Title: Atp1b3, Sodium/potassium-transporting ATPase subunit beta-3 in Mus musculus [P97370] (entries 1 to 247 of 494)

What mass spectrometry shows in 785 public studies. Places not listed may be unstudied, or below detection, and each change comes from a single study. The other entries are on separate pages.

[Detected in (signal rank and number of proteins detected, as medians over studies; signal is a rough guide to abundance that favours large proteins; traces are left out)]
• circle of Willis: #51 of 4000 (1 study)
• kidney glomerulus: #240 of 8800 (1 study)
• mast cells: #230 of 6600 (1 study)
• nucleus pulposus: #210 of 4300 (1 study)
• IMG microglial cells: #310 of 7700 (2 studies, 200 to 420)
• superior mesenteric artery: #180 of 2400 (1 study)
• liver-recruited macrophages: #260 of 4600 (1 study)
• mesangial cells: #230 of 3500 (1 study)
• gonadal white adipocytes: #350 of 7600 (1 study)
• glomerular endothelial cells: #260 of 4000 (1 study)
• aortic root: #200 of 2400 (1 study)
• sperm: #300 of 4200 (3 studies, 100 to 420)
• γδT17 cells: #390 of 6100 (1 study)
• J774A.1 cells: #400 of 5900 (1 study)
• GT1-7 cells: #320 of 3700 (1 study)
• neural retina: #430 of 6200 (2 studies, 360 to 500)
• Neuro-2a cells: #460 of 6900 (3 studies, 380 to 1300)
• dorsal root ganglion: #490 of 7900 (3 studies, 240 to 810)
• spinal cord macrophages: #540 of 8400 (1 study)
• thymus: #560 of 7800 (3 studies, 400 to 990)
• macrophages: #480 of 5500 (2 studies, 180 to 790)
• cerebral microvessels: #320 of 2300 (1 study)
• brain endothelial cells: #400 of 3700 (6 studies, 270 to 810)
• astrocytes: #540 of 6800 (2 studies, 520 to 570)
• tenocytes: #520 of 6200 (1 study)
• sciatic nerve: #510 of 5500 (6 studies, 410 to 1000)
• forebrain: #610 of 7600 (1 study)
• B16 cells: #520 of 5600 (1 study)
• thoracic aorta: #630 of 7900 (1 study)
• paw skin: #600 of 6900 (2 studies, 580 to 610)
• activated splenocytes: #520 of 5000 (1 study)
• intestinal smooth muscle: #230 of 960 (1 study)
• trachea: #250 of 1100 (1 study)
• back skin dermis: #320 of 1900 (1 study)
• calvarial osteoblasts: #520 of 4800 (1 study)
• cultured microglia: #630 of 7000 (1 study)
• corpus callosum: #540 of 5100 (2 studies, 410 to 670)
• ventral tegmental area: #450 of 3200 (1 study)
• preosteoclasts: #590 of 5600 (1 study)
• Hoxb8-derived macrophages: #570 of 5100 (2 studies, 450 to 680)
• subcutaneous white adipose tissue: #620 of 6100 (3 studies, 480 to 1200)
• RAW264.7 cells: #520 of 3800 (6 studies, 210 to 1100)
• cancer-associated fibroblasts: #650 of 5500 (1 study)
• ear dermis: #400 of 2000 (1 study)
• podocytes: #660 of 5500 (2 studies, 240 to 1100)
• immortalized bone marrow-derived macrophages: #600 of 4400 (5 studies, 320 to 1400)
• immortalized macrophages: #530 of 3400 (2 studies, 340 to 730)
• bone marrow-derived dendritic cells (Mus musculus with Murine coronavirus): #460 of 2600 (1 study)
• hepatoma cells: #870 of 8600 (1 study)
• BV-2 cells: #730 of 6000 (5 studies, 480 to 950)
• hematopoietic progenitor cells: #760 of 6600 (1 study)
• pancreas: #800 of 7000 (3 studies, 790 to 880)
• liver sinusoidal endothelial cells: #780 of 6500 (1 study)
• bEnd.3 cells: #720 of 5300 (2 studies, 670 to 760)
• adipose tissue: #790 of 6500 (1 study)
• hypothalamus: #620 of 3900 (9 studies, middle half 530 to 910)
• Hoxb8-derived neutrophils: #620 of 3900 (1 study)
• peritoneal macrophages: #820 of 6800 (1 study)
• RAW264.7 cells (Mus musculus with Streptococcus suis): #530 of 2800 (1 study)
• muscle stem cells: #770 of 5900 (2 studies, 720 to 830)
• aorta: #680 of 4400 (3 studies, 620 to 810)
• lung adenocarcinoma cells: #760 of 5500 (1 study)
• glomerulus: #660 of 4100 (4 studies, 260 to 1100)
• cerebellum: #610 of 3500 (12 studies, middle half 430 to 1200)
• bone marrow inflammatory monocytes: #850 of 6700 (1 study)
• tendon: #630 of 3600 (1 study)
• MutuDC cells: #840 of 6400 (1 study)
• fetal liver HSPCs: #640 of 3800 (1 study)
• middle cerebral artery: #340 of 1100 (1 study)
• Hoxb8 progenitor cells: #720 of 4800 (1 study)
• bone marrow-derived dendritic cells: #570 of 2900 (2 studies, 470 to 660)
• retina: #590 of 3100 (15 studies, middle half 320 to 770)
• TtT/GF cells: #470 of 2000 (1 study)
• T-cell blasts: #690 of 4100 (1 study)
• blood progenitor cells: #980 of 8300 (1 study)
• brainstem: #780 of 5000 (2 studies, 270 to 1300)
• ventral mesencephalon: #430 of 1500 (1 study)
• pancreatic cancer cells: #940 of 7100 (1 study)
• CD8+ T cells: #910 of 6500 (15 studies, middle half 700 to 1000)
• peripheral nerve: #620 of 2900 (1 study)
• dentate gyrus: #790 of 4700 (1 study)
• hepatocytes: #940 of 6600 (3 studies, 660 to 960)
• medial forebrain bundle: #450 of 1500 (1 study)
• stomach: #1000 of 7700 (3 studies, 850 to 1500)
• brown adipose tissue: #790 of 4300 (11 studies, middle half 650 to 930)
• C2C12 cells: #950 of 6100 (2 studies, 410 to 1500)
• LLC cells: #900 of 5500 (1 study)
• E0771 cells: #950 of 6000 (1 study)
• visceral adipose tissue: #980 of 6300 (2 studies, 760 to 1200)
• brain: #850 of 4700 (44 studies, middle half 610 to 1300)
• liver endothelial cells: #790 of 4100 (1 study)
• spinal cord: #710 of 3300 (5 studies, 330 to 840)
• bone marrow-derived macrophages: #750 of 3600 (13 studies, middle half 580 to 960)
• activated B cells: #1100 of 7800 (2 studies, 630 to 1600)
• subcutaneous adipose tissue: #1000 of 6200 (2 studies, 810 to 1200)
• small mesenteric artery: #420 of 1100 (1 study)
• cecal submucosal edema: #580 of 2100 (1 study)
• fibroblasts: #1000 of 6400 (2 studies, 750 to 1300)
• cytotoxic T cells: #1100 of 6600 (5 studies, 810 to 1200)
• thalamus: #940 of 5200 (2 studies, 500 to 1400)
• lineage-negative bone marrow cells: #840 of 4000 (1 study)
• large intestine: #1200 of 7300 (1 study)
• skin: #690 of 2600 (4 studies, 460 to 1400)
• intestinal crypt (Paneth cell-enriched): #430 of 1000 (1 study)
• cerebral cortex: #920 of 4500 (15 studies, middle half 700 to 1000)
• pericytes: #970 of 5000 (1 study)
• spleen: #1100 of 6000 (12 studies, middle half 660 to 1500)
• nucleus accumbens: #590 of 1900 (3 studies, 570 to 890)
• striatum: #990 of 5200 (8 studies, middle half 810 to 1300)
• BMA3.1A7 cells: #1000 of 5500 (1 study)
• bone marrow-derived macrophages (Mus musculus with Mycobacterium avium): #640 of 2100 (1 study)
• pulmonary artery smooth muscle cells: #650 of 2200 (1 study)
• T cells: #990 of 5100 (4 studies, 560 to 1100)
• small intestine: #1100 of 6000 (2 studies, 840 to 1400)
• neural stem cells: #900 of 4000 (3 studies, 890 to 2200)
• preMegE bone marrow progenitors: #930 of 4200 (1 study)
• bone marrow neutrophils: #910 of 4000 (3 studies, 700 to 940)
• caudate putamen: #550 of 1500 (1 study)
• activated T cells: #680 of 2300 (1 study)
• cornea: #450 of 1000 (2 studies, 380 to 530)
• lung: #1000 of 5000 (21 studies, middle half 740 to 1200)
• gonadal white adipose tissue: #470 of 1000 (1 study)
• osteoclasts: #860 of 3400 (1 study)
• late 2-cell embryo: #1100 of 5200 (2 studies, 1000 to 1100)
• skin fibroblasts: #1100 of 5400 (1 study)
• AML cells: #1100 of 5600 (1 study)
• embryonic fibroblasts: #1000 of 5000 (25 studies, middle half 710 to 1600)
• bone marrow monocytes: #970 of 4100 (1 study)
• cortex: #980 of 4200 (3 studies, 470 to 1100)
• soleus muscle: #1100 of 4800 (5 studies, 1000 to 2900)
• Hoxb8-FL cells: #780 of 2600 (1 study)
• primary myoblasts: #1100 of 5000 (2 studies)
• Ba/F3 cells: #1100 of 4900 (3 studies, 780 to 1200)
• late 1-cell embryo: #1100 of 5200 (2 studies)
• ovary: #1300 of 6900 (2 studies, 1200 to 1400)
• tibialis anterior muscle: #850 of 3000 (1 study)
• forearm bone: #1300 of 6400 (1 study)
• epididymal white adipose tissue: #1200 of 5500 (4 studies, 590 to 1500)
• NCU10K cells: #950 of 3600 (1 study)
• MII oocytes: #970 of 3800 (4 studies, 280 to 1300)
• gonadal adipose tissue: #1300 of 6400 (1 study)
• pelvis: #1200 of 6100 (1 study)
• hippocampus: #1000 of 4300 (41 studies, middle half 760 to 1400)
• hippocampal neurons: #1400 of 7300 (2 studies, 990 to 1800)
• blood myeloid cells: #1300 of 6000 (1 study)
• intestinal villus: #520 of 1000 (1 study)
• calvaria: #1100 of 4600 (1 study)
• lung endothelial cells: #500 of 900 (1 study)
• oocytes: #990 of 3600 (5 studies, 730 to 1200)
• bone marrow: #1300 of 6200 (3 studies, 830 to 1800)
• lymph node T cells: #1400 of 7000 (1 study)
• granulosa cells: #940 of 3200 (1 study)
• lens: #930 of 3100 (2 studies, 870 to 990)
• peritoneal mast cells: #1200 of 4700 (1 study)
• cornea (Mus musculus with Homo sapiens): #490 of 830 (1 study)
• natural killer cells: #1100 of 4600 (2 studies, 920 to 1400)
• primary hepatocytes: #1200 of 4900 (2 studies, 1100 to 1300)
• Hepa 1-6 cells: #1300 of 6100 (2 studies, 730 to 2000)
• femur: #1400 of 6200 (1 study)
• renal proximal tubule cells: #780 of 2000 (1 study)
• microglia: #1300 of 5600 (10 studies, middle half 990 to 1600)
• blastocyst: #1200 of 5100 (2 studies, 1100 to 1300)
• C2C12 myotubes: #1100 of 3700 (4 studies, 720 to 1500)
• pancreatic islets: #1500 of 7200 (4 studies, 1000 to 5000)
• AML12 cells: #1100 of 4100 (3 studies, 640 to 1200)
• embryo: #1300 of 5400 (2 studies, 1200 to 1300)
• LM3 cells: #1300 of 5800 (1 study)
• 4-cell embryo: #1100 of 3600 (2 studies, 1000 to 1100)
• embryonic cerebral cortex: #1400 of 6200 (2 studies, 1100 to 1700)
• left ventricle: #1200 of 4900 (4 studies, 890 to 1800)
• skeletal muscle: #1100 of 3800 (9 studies, middle half 940 to 1800)
• head: #1400 of 5800 (1 study)
• CD4+ T cells: #1400 of 6100 (9 studies, middle half 940 to 1700)
• peritoneal exudate cells: #1300 of 4700 (1 study)
• morula: #1200 of 4300 (2 studies)
• NIH-3T3 cells: #1200 of 4600 (8 studies, middle half 1000 to 1500)
• cortico-hippocampal neurons: #1100 of 3800 (1 study)
• frontal cortex: #1200 of 4200 (3 studies, 850 to 3800)
• intestine: #1500 of 6000 (4 studies, 1000 to 1700)
• spleen T cells: #1100 of 3300 (1 study)
• MIN6 cells: #1400 of 5600 (2 studies, 780 to 2100)
• splenic red pulp macrophages: #1500 of 6400 (1 study)
• cardiomyocytes: #1200 of 3900 (2 studies, 1000 to 1400)
• oocytes and preimplantation embryos: #980 of 2600 (1 study)
• round spermatids: #1400 of 5200 (1 study)
• cortical thymic epithelial cells: #1000 of 2900 (1 study)
• 8-cell embryo: #1200 of 3900 (2 studies, 1000 to 1400)
• EpH4 cells: #830 of 1800 (1 study)
• neuroblastoma tumor: #1800 of 8200 (2 studies, 1000 to 2600)
• cultured hippocampal neurons: #1300 of 4400 (1 study)
• anterior presomitic mesoderm: #1700 of 7500 (1 study)
• heart: #1300 of 4300 (26 studies, middle half 1100 to 1800)
• lung fibroblasts: #1700 of 7100 (1 study)
• quadriceps muscle: #1300 of 4200 (2 studies, 660 to 1900)
• prostate: #1100 of 3100 (2 studies, 980 to 1200)
• pre-B cells: #1100 of 3100 (1 study)
• lymph node fibroblastic reticular cells: #1100 of 2800 (1 study)
• synovial fluid: #900 of 2000 (1 study)
• primary neurons: #2000 of 9200 (1 study)
• right atrium: #1500 of 5500 (2 studies, 1200 to 1900)
• Th17 cells: #1400 of 4600 (2 studies, 990 to 1800)
• naive CD8+ T cells: #1400 of 4700 (2 studies, 1400 to 1500)
• LSK hematopoietic stem and progenitor cells: #820 of 1500 (1 study)
• testis: #1500 of 5200 (9 studies, middle half 1300 to 2500)
• somites: #1800 of 7500 (1 study)
• pancreatic cancer organoids: #1500 of 5100 (1 study)
• jejunum: #1600 of 5400 (3 studies, 1200 to 1900)
• CGR8 cells: #1700 of 6000 (1 study)
• CLU177 cells: #1400 of 4100 (1 study)
• Purkinje cells: #1100 of 2600 (1 study)
• alveolar macrophages: #1400 of 4000 (1 study)
• prefrontal cortex: #1600 of 5600 (4 studies, 620 to 2200)
• posterior presomitic mesoderm: #1900 of 7400 (1 study)
• neocortex: #1600 of 5100 (1 study)
• glomeruli: #2200 of 9700 (1 study)
• cardiac outflow tract: #1700 of 6200 (1 study)
• lung tumor: #1600 of 5000 (2 studies, 600 to 2500)
• MEF cells: #1600 of 5100 (1 study)
• right ventricle: #1600 of 4900 (3 studies, 840 to 1700)
• preCFU-E bone marrow progenitors: #1500 of 4400 (1 study)
• 2-cell embryo: #1000 of 2200 (1 study)
• lens fiber cells: #1100 of 2300 (1 study)
• leukemia stem cells: #1800 of 6100 (2 studies, 1500 to 2000)
• motor cortex: #1000 of 2100 (1 study)
• gastrocnemius muscle: #1300 of 3400 (5 studies, 890 to 2300)
• KP-1 cells: #1400 of 3600 (1 study)
• full-grown oocytes: #1300 of 3200 (2 studies, 1100 to 1600)
• KPK cells: #1400 of 3700 (1 study)
• liver: #1700 of 5200 (72 studies, middle half 1300 to 2400)
• N9 microglia: #1900 of 6300 (1 study)
• 1-cell embryo: #1200 of 2500 (1 study)
• cortical neurons: #1800 of 5500 (7 studies, 1100 to 3000)
• kidney: #1800 of 5500 (22 studies, middle half 1300 to 2100)
• gastruloids: #1700 of 5000 (1 study)
• left atrium: #1800 of 5300 (2 studies, 1300 to 2200)
• heart left ventricle: #1600 of 4200 (5 studies, 200 to 3000)
• cerebrospinal fluid: #1300 of 2800 (1 study)
• MPC3 cells: #1300 of 2500 (1 study)
• muscle-tendon junction: #1500 of 3400 (1 study)
• spinal cord neural stem cells: #1900 of 5400 (1 study)
• intestinal epithelial cells: #2200 of 7300 (1 study)
• small cell lung cancer cells: #2000 of 5700 (1 study)
• hippocampal slice culture: #1100 of 1800 (1 study)
• mini-oocytes: #2000 of 6000 (1 study)
• embryonic stem cells: #1800 of 5000 (23 studies, middle half 1600 to 2400)
• gastric epithelial cells: #1800 of 4400 (1 study)
• suprachiasmatic nucleus: #1000 of 1500 (1 study)